**GDI2834 – Putative sulfotransferase in Gluconacetobacter diazotrophicus**

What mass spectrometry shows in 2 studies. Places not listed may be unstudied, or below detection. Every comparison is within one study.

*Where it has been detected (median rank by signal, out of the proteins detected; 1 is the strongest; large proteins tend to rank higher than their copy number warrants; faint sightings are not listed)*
- cultured cells  no. 390 of 690 (1 study)

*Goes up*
- 3.5 mM zinc chloride (12 h) vs untreated, in Gluconacetobacter diazotrophicus PAL5 cell cultures: 1.9-fold (n=3)

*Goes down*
- 2.5 mM CoCl2 vs untreated, in Gluconacetobacter diazotrophicus PAL5 cells grown to exponential phase: 2.2-fold (n=3)